== O22518 (Small ribosomal subunit protein uS2), Glycine max ==

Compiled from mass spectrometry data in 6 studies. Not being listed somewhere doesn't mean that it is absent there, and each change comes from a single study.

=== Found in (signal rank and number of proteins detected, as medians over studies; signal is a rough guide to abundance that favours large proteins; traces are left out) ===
alternative protein food — #200 of 4300 (1 study)
tofu — #120 of 1300 (1 study)
seed — #240 of 3500 (1 study)
leaf — #300 of 1800 (2 studies, 210 to 390)

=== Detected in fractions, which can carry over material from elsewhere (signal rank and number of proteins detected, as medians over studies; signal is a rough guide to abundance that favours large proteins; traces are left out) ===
root nodule, mitochondria — #380 of 2600 (1 study)

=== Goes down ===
low phosphate vs high phosphate, in first trifoliate leaves of soybean (Williams 82) seedlings grown hydroponically: 1.9-fold (n=3)